**CD630_32320 (UPF0597 protein CD630_32320) in Clostridioides difficile [Q17ZX7]**

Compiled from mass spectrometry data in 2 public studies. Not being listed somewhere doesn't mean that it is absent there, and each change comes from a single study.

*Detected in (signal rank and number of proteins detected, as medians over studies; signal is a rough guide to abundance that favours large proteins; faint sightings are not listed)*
• cultured cells — rank 250 of 1500 (2 studies, 54 to 450)
• cultured cells (Clostridioides difficile with Agathobacter rectalis) — rank 780 of 1700 (1 study)

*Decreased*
• co-culture with Agathobacter rectalis vs mono-culture, in Clostridioides difficile 630 grown anaerobically in mGAM medium: 2.2x (n=4)